# Saccharomyces cerevisiae Transcriptional regulator MET31 (MET31)

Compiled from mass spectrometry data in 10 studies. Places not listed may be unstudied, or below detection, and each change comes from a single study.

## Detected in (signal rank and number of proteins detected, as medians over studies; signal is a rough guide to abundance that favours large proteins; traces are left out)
cultured cells [rank 2200 of 3900 (6 studies, 1400 to 3300)]

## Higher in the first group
2 h recovery vs YPE growth, wild type [Saccharomyces cerevisiae cells]: 2.3× (n=3)

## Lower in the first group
Zeocin vs untreated, in wild-type cells [chromatin fraction of alpha-factor G1-arrested Saccharomyces cerevisiae cells]: 2.3× (n=3)

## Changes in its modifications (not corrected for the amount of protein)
S46 phosphorylation (Q03081): rapamycin for 1 h vs untreated, in npr1 deletion cells [Saccharomyces cerevisiae cells grown in synthetic dextrose complete medium]: 1.8× higher (n=3)
S46 phosphorylation (Q03081): nitrogen starvation vs exponential growth, wild type [Saccharomyces cerevisiae wild-type cells grown in synthetic dextrose complete medium]: 2.2× higher (n=6)